Neurospora crassa NCU04904 (S-adenosyl-L-methionine-dependent methyltransferase) [Q7RZZ3]

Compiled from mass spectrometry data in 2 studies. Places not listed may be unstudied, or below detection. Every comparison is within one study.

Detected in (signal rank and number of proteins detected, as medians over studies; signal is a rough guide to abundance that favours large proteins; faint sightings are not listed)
- mycelium	no. 1100 of 3600 (1 study)
- conidia	no. 2000 of 3600 (1 study)
- cultured cells	no. 2100 of 3600 (1 study)